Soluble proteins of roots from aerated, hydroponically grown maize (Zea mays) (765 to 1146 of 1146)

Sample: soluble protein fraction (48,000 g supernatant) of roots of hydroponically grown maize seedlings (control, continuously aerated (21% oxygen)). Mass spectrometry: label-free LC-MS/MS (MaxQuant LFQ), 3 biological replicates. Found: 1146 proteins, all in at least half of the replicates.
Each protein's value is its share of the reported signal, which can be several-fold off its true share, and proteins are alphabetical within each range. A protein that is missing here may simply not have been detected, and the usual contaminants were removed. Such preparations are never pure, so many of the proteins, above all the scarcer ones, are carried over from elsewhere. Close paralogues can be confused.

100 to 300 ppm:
gene or accession	protein name
A0A096RBT2	D-amino-acid transaminase chloroplastic
A0A1D6DVH0	Glucose-6-phosphate 1-epimerase
A0A1D6EK48	Protein TONNEAU 1b
A0A1D6G4R3	RNA-binding protein BRN1
A0A1D6HKN1	Putative beta-D-xylosidase 7
A0A1D6JMS0	Ubiquitin domain-containing protein DSK2b
A0A1D6KKK1	MtN19-like protein
A0A1D6LGW0	Bifunctional bis(5-adenosyl)-triphosphatase/adenylylsulfatase FHIT
A0A1D6LVZ8	Putative LIM-type zinc finger domain family protein
A0A1D6QEU9	Nuclear-pore anchor
A0A804LL42	SAP domain-containing protein
A0A804LRN9	Rhodanese domain-containing protein
A0A804LVH1	acid phosphatase
A0A804LZC8	RRM domain-containing protein
A0A804M3Y4	Glycosyl hydrolase family protein
A0A804M5N9	H15 domain-containing protein
A0A804MZM5	Transcription initiation factor TFIID subunit 15b
A0A804N1V1	RRM domain-containing protein
A0A804NCB8	Plant heme peroxidase family profile domain-containing protein
A0A804ND33	Aspartate aminotransferase
A0A804NIM5	Nucleoporin autopeptidase
A0A804NL76	GAT domain-containing protein
A0A804NV52	ATP synthase subunit O, mitochondrial
A0A804NZS2	Ubiquitin-like domain-containing protein
A0A804P4D4	T-complex protein 1 subunit eta
A0A804PLV0	PDZ domain-containing protein
A0A804PP02	FAD/NAD(P)-binding domain-containing protein
A0A804PZF3	protein disulfide-isomerase
A0A804Q3G9	Large ribosomal subunit protein bL21m
A0A804Q3T4	Succinate dehydrogenase [ubiquinone] flavoprotein subunit, mitochondrial
A0A804Q9J5	Proton pump-interactor 1
A0A804QF90	Cysteine-rich receptor-like protein kinase 10
A0A804QHR9	Uncharacterized protein
A0A804QL16	Plasma membrane-associated cation-binding protein 1
A0A804QR54	Scaffold protein Nfu/NifU N-terminal domain-containing protein
A0A804QRK3	Cupin type-1 domain-containing protein
A0A804R4U5	Plant UBX domain-containing protein 4
A0A804RA94	EMB514
A0A804RF70	K Homology domain-containing protein
A0A804RG95	Peroxidase
A0A804RK50	Agmatine deiminase
A0A804RNQ4	4-coumarate--CoA ligase
A0A804UCB9	GBF-interacting protein 1 N-terminal domain-containing protein
A0A804UCT7	Tryptophan synthase
A0A804UDI0	Probable cinnamyl alcohol dehydrogenase
A0A804UFG9	Protein decapping 5
ADK1	Adenylate kinase, chloroplastic
B4FJ16	Succinate dehydrogenase [ubiquinone] iron-sulfur subunit, mitochondrial
B4FPT6	GTP-binding protein SAR1A
B4FSF1	26S protease regulatory subunit 8 homolog B
B6SGM5	Putative voltage-gated potassium channel subunit beta
B6SHH4	Lysine--tRNA ligase
B6T8I4	Pre-mRNA-splicing factor ISY1
B6TFS9	14-3-3-like protein A
B6TIQ8	ATP/GTP binding protein
B6TKZ3	Hydrolase, carbon-nitrogen family
B6TNW8	Inosine triphosphate pyrophosphatase
B6TQ68	60S ribosomal protein L19-2
B6TQW0	Carboxypeptidase
B6U4M0	Polyadenylate-binding protein
B7ZWT2	PCI domain-containing protein
C0HI73	TIP41-like family protein
C0P4T5	Aspartyl-tRNA synthetase
C0P699	Elongation factor Tu
C0P712	Glutaredoxin domain-containing protein
C0P782	Splicing factor 3B subunit 6-like protein
C0P8C6	CCT-theta
C0PF72	Arginine biosynthesis bifunctional protein ArgJ, chloroplastic
C0PFQ7	Sulfate adenylyltransferase
FDH	Alcohol dehydrogenase class-3
GLN5	Glutamine synthetase root isozyme 4
IN2-2	IN2-2 protein
K7UGU4	Putative WD40-like beta propeller repeat family protein
K7V1I3	E1 ubiquitin-activating enzyme
K7VP39	50S ribosomal protein L3-2
K7WDG3	Beta-adaptin-like protein
LIP	Malate synthase, glyoxysomal
LOC100191614	Pyruvate kinase
LOC100191638	Late embryogenesis abundant protein group 2
LOC100191739	Enzyme of the cupin superfamily
LOC100193616	Nascent polypeptide-associated complex subunit beta
LOC100194026	Elongation factor Tu
LOC100216777	ATPase E1
LOC100217046	Urease accessory protein G
LOC100273789	HP domain-containing protein
LOC100279283	Beta-fructofuranosidase, insoluble isoenzyme 7
LOC100279332	Aminomethyltransferase
LOC100280070	Putative beta-D-xylosidase 5
LOC100281827	Mitochondrial import receptor subunit TOM20
LOC100282194	Cysteine desulfurase
LOC100282447	Glutathione transferase
LOC100282456	THAP domain-containing protein 4
LOC100282741	Superoxide dismutase
LOC100282813	Alpha-soluble NSF attachment protein
LOC100283964	[Acyl-carrier-protein] S-malonyltransferase
LOC100283976	Xyloglucan endotransglucosylase/hydrolase protein 5
LOC100284188	2Fe-2S ferredoxin-like superfamily protein
LOC100284546	Macrophage migration inhibitory factor
LOC100285221	ENTH/VHS/GAT family protein
LOC100285826	Protein YLS3
LOC100285884	Ubiquitin-like protein
LOC100303864	Grx_C2.1-glutaredoxin subgroup I
LOC100382295	UTP--glucose-1-phosphate uridylyltransferase
LOC100383421	Glucose-6-phosphate 1-dehydrogenase
LOC103627401	La protein 1
LOC103627781	Ferredoxin--nitrite reductase, chloroplastic
LOC103633484	DExH-box ATP-dependent RNA helicase DExH12
LOC103639438	Methionyl-tRNA synthetase
LOC103643996	Aluminum induced protein with YGL and LRDR motifs
LOC103647378	Proton pump-interactor 1
LOC103649870	Pectin acetylesterase
LOC103649953	Importin subunit alpha
LOC103653136	L-gulonolactone oxidase
LOC103654226	YbaK/aminoacyl-tRNA synthetase-associated domain
LOC118476174	Serine hydroxymethyltransferase
LOC541828	Glutathione transferase
Orphan136	Protein-serine/threonine phosphatase
PRO3/PRO2	Profilin-12
Q94IQ8	Methyl binding domain106
Q9FQC7	Glutathione transferase
ZEAMMB73_Zm00001d002611	Copper chaperone for superoxide dismutase
ZEAMMB73_Zm00001d009950	Heat shock 70 kDa protein 14
ZEAMMB73_Zm00001d011081	Cytochrome B5 isoform D
ZEAMMB73_Zm00001d011487	Isocitrate dehydrogenase
ZEAMMB73_Zm00001d014715	Delta-aminolevulinic acid dehydratase
ZEAMMB73_Zm00001d014792	Endoplasmin homolog
ZEAMMB73_Zm00001d015134	Putative ATP synthase 24 kDa subunit mitochondrial
ZEAMMB73_Zm00001d021952	Calcium-dependent lipid-binding (CaLB domain) family protein
ZEAMMB73_Zm00001d022277	TolB protein-related
ZEAMMB73_Zm00001d022421	Hydroxyproline-rich glycoprotein family protein
ZEAMMB73_Zm00001d025571	DUF4057 domain-containing protein
ZEAMMB73_Zm00001d028918	NADH ubiquinone oxidoreductase1
ZEAMMB73_Zm00001d032442	Cytochrome b5
ZEAMMB73_Zm00001d032830	Ubiquitin-conjugating enzyme E2 4
ZEAMMB73_Zm00001d033559	Costars family protein
ZEAMMB73_Zm00001d035201	60S acidic ribosomal protein P0
ZEAMMB73_Zm00001d038547	Glutamate-1-semialdehyde 2,1-aminomutase
ZEAMMB73_Zm00001d039000	HSP40/DnaJ peptide-binding protein
ZEAMMB73_Zm00001d039182	Transmembrane protein 33
ZEAMMB73_Zm00001d039395	Ribosomal protein L23/L15e family protein
ZEAMMB73_Zm00001d039547	Glutaminyl-tRNA synthetase
ZEAMMB73_Zm00001d040429	Argonaute105
ZEAMMB73_Zm00001d042709	NPL4-like protein 1
ZEAMMB73_Zm00001d047217	Hydroxyisourate hydrolase
ZEAMMB73_Zm00001d047793	Arf-GAP domain-containing protein
ZEAMMB73_Zm00001d048091	ATP synthase subunit gamma
ZEAMMB73_Zm00001d049351	(3R)-hydroxymyristoyl-[acyl-carrier-protein] dehydratase
ZEAMMB73_Zm00001d051650	Sucrose cleavage protein-like protein

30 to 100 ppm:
id	name
A0A1D6DUN4	SWIB complex BAF60b domain-containing protein
A0A1D6E3W6	Acetylglutamate kinase
A0A1D6EFN9	Pyruvate dehydrogenase E1 component subunit alpha
A0A1D6H897	Polyadenylate-binding protein-interacting protein 3
A0A1D6HV45	Coatomer subunit gamma
A0A1D6KMT8	7,8-dihydroneopterin aldolase
A0A1D6MBC9	Glycinamide ribonucleotide synthetase
A0A1D6MFP7	Ethylene insensitive 2
A0A1D6NFB2	Protein-lysine N-methyltransferase ZEAMMB73_Zm00001d043827
A0A1D6QTB3	Methenyltetrahydrofolate cyclohydrolase
A0A804LDY9	Uncharacterized protein
A0A804LMS8	Ubiquitin domain-containing protein DSK2b
A0A804LTV6	FK506-binding protein 2-1
A0A804MBX9	Coiled-coil domain-containing protein
A0A804MQQ7	MOSC domain-containing protein
A0A804N5X6	Uncharacterized protein
A0A804N6P0	Beta-galactosidase
A0A804N8R1	Methanethiol oxidase
A0A804N9H0	Lipoxygenase
A0A804N9H5	Lipoxygenase
A0A804N9N6	Signal recognition particle subunit SRP72
A0A804NHB4	Peptidase A1 domain-containing protein
A0A804NHW6	Protein kinase domain-containing protein
A0A804NI23	RRM domain-containing protein
A0A804NM59	RRM domain-containing protein
A0A804NMY8	MSP domain-containing protein
A0A804NVD7	Enhancer of mRNA-decapping protein 4 WD40 repeat region domain-containing protein
A0A804P491	Ubiquitin thioesterase OTU
A0A804P7T2	Upstream activation factor subunit spp27
A0A804P9Z7	Large ribosomal subunit protein bL25 L25 domain-containing protein
A0A804PAF3	RNA helicase
A0A804PDY4	PSP proline-rich domain-containing protein
A0A804PLF5	DNA-directed RNA polymerase RBP11-like dimerisation domain-containing protein
A0A804PND6	RRM domain-containing protein
A0A804PTJ9	Cupin type-1 domain-containing protein
A0A804PXT0	Cellulose synthase
A0A804Q0M6	phosphoribosylaminoimidazole carboxylase
A0A804Q3A7	V-type proton ATPase subunit C
A0A804Q3P8	26S proteasome regulatory subunit RPN13
A0A804Q5A0	PFU domain-containing protein
A0A804QAJ9	OCRE domain-containing protein
A0A804QHH1	Pre-mRNA-splicing factor 18
A0A804QM66	J domain-containing protein
A0A804QPM4	Glutamate-5-semialdehyde dehydrogenase
A0A804QZ49	Cystatin domain-containing protein
A0A804R233	Monocopper oxidase-like protein SKU5
A0A804R5G4	Uncharacterized protein
A0A804R7C2	Alpha-N-acetylglucosaminidase
A0A804R8X8	26S proteasome non-ATPase regulatory subunit 4 homolog
A0A804U7U1	Citrate synthase
A0A804U9N9	Ribosome-recycling factor, chloroplastic
A0A804UD34	phosphoglucomutase (alpha-D-glucose-1,6-bisphosphate-dependent)
A0A804UF95	uridine nucleosidase
A0A804UFI5	Aminotransferase class I/classII large domain-containing protein
A0A804UGB5	RNA helicase
A0A804UGS9	PWWP domain-containing protein
A0A804UNF4	Nudix hydrolase domain-containing protein
B4F8E3	Electron transfer flavoprotein subunit alpha
B4F9B2	Acetyl-CoA acetyltransferase, cytosolic 1
B4F9D5	Chitinase
B4F9X0	Alpha-galactosidase
B4FAI1	N-acetyl-glutamate semialdehyde dehydrogenase
B4FAK8	Calnexin homolog2
B4FBC2	GDP-mannose 35-epimerase
B4FBN1	Chloroplast chaperonin 10
B4FDH0	PKS_ER domain-containing protein
B4FE67	RNA-binding (RRM/RBD/RNP motifs) family protein
B4FFA7	Enoyl-[acyl-carrier-protein] reductase
B4FGR6	Eukaryotic translation initiation factor 2 subunit beta
B4FI05	Ferredoxin--NADP reductase, chloroplastic
B4FLA1	Indole-3-glycerol-phosphate synthase
B4FQB3	M20_dimer domain-containing protein
B4FR02	PITH domain-containing protein
B4FR89	Phosphomannomutase
B4FSH6	Uncharacterized protein
B4FWQ4	Carboxypeptidase
B4FZ01	Plant UBX domain-containing protein 8
B4G0U5	Pectin lyase-like superfamily protein
B6SIC6	Putative ubiquitin-conjugating enzyme family
B6SM26	3-oxoacyl-synthase III
B6SMW8	Succinate dehydrogenase assembly factor 2 mitochondrial
B6SZ83	Actin-7
B6T828	Grx_C4-glutaredoxin subgroup I
B6TE60	Proteasome inhibitor PI31 subunit
B6U1B6	50S ribosomal protein L14
B7ZXP4	UDP-glucuronate decarboxylase
B8A0C4	HP domain-containing protein
BMY1	Beta-amylase
BSD1	BSD domain-containing protein
Bx8	DIMBOA UDP-glucosyltransferase BX8
C0P2I3	Ribosomal protein L19 family protein
C0P2Q1	Pirin-like protein 2
C0P3M5	OMPdecase
C0P3Z8	Ubiquitin-conjugating enzyme E2 variant 1C
C0PH06	Peptidyl-prolyl cis-trans isomerase CYP40
C0PHF7	UBX domain-containing protein
C0PPB6	Peroxidase
C4J4S1	Beta-fructofuranosidase, insoluble isoenzyme 4
C4JAC1	Mannose-1-phosphate guanylyltransferase 1
K7UDG5	Prolyl-tRNA synthetase
K7V0H7	Asparaginyl-tRNA synthetase, cytoplasmic 3
LOC100191194	Acid phosphatase 1
LOC100191295	Glycine-rich RNA-binding protein 3 mitochondrial
LOC100191314	60S ribosomal protein L4-1
LOC100191769	Peroxidase
LOC100191888	2-hydroxyacyl-CoA lyase
LOC100191952	Evolutionarily conserved C-terminal region 2
LOC100192890	Transaldolase
LOC100192991	Eukaryotic translation initiation factor 5A
LOC100193244	Pyruvate kinase
LOC100193418	RRM domain-containing protein
LOC100193861	Chaperone DnaJ-domain superfamily protein
LOC100216659	DUF538 family protein
LOC100216881	Peroxidase
LOC100217069	Nascent polypeptide-associated complex subunit alpha-like protein 3
LOC100272448	5-phosphoribosylglycinamide transformylase
LOC100273204	Putative sarcosine oxidase
LOC100273359	Coiled-coil domain-containing protein 12
LOC100273624	Tropinone reductase-like protein
LOC100273989	Peroxidase
LOC100274171	SH3 domain-containing protein
LOC100274362	Ubiquitin-associated (UBA)/TS-N domain-containing protein
LOC100274499	GroES-like zinc-binding alcohol dehydrogenase family protein
LOC100274537	Glutamyl-tRNA(Gln) amidotransferase subunit C, chloroplastic/mitochondrial
LOC100276113	Dihydroorotate dehydrogenase
LOC100276691	Uncharacterized protein
LOC100277414	Galactose oxidase/kelch repeat superfamily protein
LOC100277604	Uncharacterized protein
LOC100279440	Octicosapeptide/Phox/Bem1p family protein
LOC100279983	Fes1A
LOC100280155	Phospholipase D
LOC100280914	NAD(P)H dehydrogenase (quinone)
LOC100280934	Glucan endo-1,3-beta-glucosidase 7
LOC100280979	Major pollen allergen Car b 1 isoforms 1A and 1B
LOC100282063	Dirigent protein
LOC100283390	Grx_S17-glutaredoxin subgroup II
LOC100284027	Carnitine racemase/ catalytic
LOC100284046	Ankyrin_rpt-contain_dom domain-containing protein
LOC100284068	Electron transfer flavoprotein subunit beta
LOC100284317	Glucose-6-phosphate 1-dehydrogenase
LOC100284586	Ferredoxin
LOC100284704	Acid phosphatase
LOC100284805	10-deacetylbaccatin III 10-O-acetyltransferase
LOC100285262	AB hydrolase-1 domain-containing protein
LOC100286086	EMB1374 isoform 1
LOC100286359	Bifunctional dTDP-4-dehydrorhamnose 35-epimerase/dTDP-4-dehydrorhamnose reductase
LOC100304417	FAS1 domain-containing protein
LOC100382060	Vesicle-fusing ATPase
LOC100382319	BSD domain-containing protein
LOC100383086	Ubiquitin carboxyl-terminal hydrolase
LOC100383529	Acidic leucine-rich nuclear phosphoprotein 32-related protein
LOC100384793	Alanine aminotransferase9
LOC100500945	Coproporphyrinogen oxidase
LOC100502502	DCD (Development and Cell Death) domain protein
LOC103627398	Leucine zipper-EF-hand-containing transmembrane protein 1
LOC103627697	Dynamin GTPase
LOC103628870	Peptidase M16C associated domain-containing protein
LOC103631970	Putative carboxylesterase 15
LOC103641409	Beta-glucosidase 17
LOC103646096	BEACH domain-containing protein C2
LOC103646582	Splicing factor-related
LOC103648195	NAD(P)-binding Rossmann-fold superfamily protein
LOC103649801	Octicosapeptide/Phox/Bem1p family protein
LOC541840	Glutathione transferase28
LOC542177	Pyruvate kinase
P19951	Small ribosomal subunit protein uS11y
P29038	L-lactate dehydrogenase
PDIL1-3	Protein disulfide-isomerase
PEP4	Phosphoenolpyruvate carboxylase 2
Q9FPK7	Inositol-3-phosphate synthase
rps12	Ribosomal protein S12
TUBA5/TUBA6	Tubulin alpha-5 chain
vdac2	Outer mitochondrial membrane protein porin
ZEA	Heat shock 70 kDa protein 14
ZEAMMB73_Zm00001d001831	Pyruvate kinase
ZEAMMB73_Zm00001d001843	Thioredoxin X
ZEAMMB73_Zm00001d001895	UBX domain-containing protein
ZEAMMB73_Zm00001d002105	V-type proton ATPase subunit D
ZEAMMB73_Zm00001d002607	Fasciclin-like arabinogalactan protein 10
ZEAMMB73_Zm00001d003166	Leucine zipper-EF-hand-containing transmembrane protein 1
ZEAMMB73_Zm00001d004960	2-isopropylmalate synthase
ZEAMMB73_Zm00001d005159	Spermidine synthase 2
ZEAMMB73_Zm00001d006374	Purple acid phosphatase
ZEAMMB73_Zm00001d009127	ATP citrate synthase
ZEAMMB73_Zm00001d010336	Peptide-methionine (R)-S-oxide reductase
ZEAMMB73_Zm00001d010698	NAD(P)H dehydrogenase (quinone)
ZEAMMB73_Zm00001d010852	AIG1-type G domain-containing protein
ZEAMMB73_Zm00001d011710	Cytidine deaminase
ZEAMMB73_Zm00001d013440	H15 domain-containing protein
ZEAMMB73_Zm00001d016640	TUDOR-SN protein 1
ZEAMMB73_Zm00001d017091	Iso_dh domain-containing protein
ZEAMMB73_Zm00001d018386	Aspartate transaminase
ZEAMMB73_Zm00001d018867	Syntaxin 132
ZEAMMB73_Zm00001d018965	Xylanase inhibitor protein 1
ZEAMMB73_Zm00001d020419	Ubiquitin receptor RAD23
ZEAMMB73_Zm00001d021741	Eukaryotic translation initiation factor 4G
ZEAMMB73_Zm00001d022025	WPP domain-containing protein
ZEAMMB73_Zm00001d023423	ACT domain-containing protein ACR12
ZEAMMB73_Zm00001d023749	Prolyl endopeptidase
ZEAMMB73_Zm00001d023795	HECT-type E3 ubiquitin transferase
ZEAMMB73_Zm00001d024966	Multisynthetase complex auxiliary component p43
ZEAMMB73_Zm00001d025767	La protein 1
ZEAMMB73_Zm00001d026293	4-aminobutyrate--pyruvate transaminase
ZEAMMB73_Zm00001d030694	Thaumatin-like protein
ZEAMMB73_Zm00001d032597	Nucleic acid binding protein
ZEAMMB73_Zm00001d032615	Protein TIC110 chloroplastic
ZEAMMB73_Zm00001d034112	Subtilisin-like protease
ZEAMMB73_Zm00001d034371	Nuclear pore complex protein NUP1
ZEAMMB73_Zm00001d034758	ACB domain-containing protein
ZEAMMB73_Zm00001d036959	Elongation factor gamma1
ZEAMMB73_Zm00001d037205	Protein EXORDIUM
ZEAMMB73_Zm00001d039005	Guanylate-binding family protein
ZEAMMB73_Zm00001d040399	Peroxidase
ZEAMMB73_Zm00001d041639	Splicing factor U2af small subunit A
ZEAMMB73_Zm00001d043736	Uncharacterized protein
ZEAMMB73_Zm00001d045450	3-phosphoshikimate 1-carboxyvinyltransferase
ZEAMMB73_Zm00001d046183	50S ribosomal protein L1
ZEAMMB73_Zm00001d047639	Nicotianamine synthase6
ZEAMMB73_Zm00001d047845	Putative O-Glycosyl hydrolase superfamily protein
ZEAMMB73_Zm00001d049407	Polyphenol oxidase chloroplastic
ZEAMMB73_Zm00001d049706	KH domain-containing protein
ZEAMMB73_Zm00001d050225	Thioredoxin domain-containing protein 9-like protein
ZEAMMB73_Zm00001d052952	H/ACA ribonucleoprotein complex subunit

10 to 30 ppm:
gene or accession	description
A0A804Q264	NADH dehydrogenase [ubiquinone] flavoprotein 2 mitochondrial
A0A804U716	33 kDa subunit of oxygen evolving system of photosystem II
A0A804UI40	Acetamidase/Formamidase family protein
B4FL68	Tetratricopeptide repeat (TPR)-like superfamily protein
B6T3P2	Nucleic acid binding
LOC100193361	Mediator of RNA polymerase II transcription subunit 23
LOC100273835	Aspartyl protease AED1
LOC100284575	chitinase
ZEAMMB73_Zm00001d006226	Protein binding protein
ZEAMMB73_Zm00001d025286	Cytochrome b-c1 complex subunit Rieske, mitochondrial
ZEAMMB73_Zm00001d026392	LSM7-like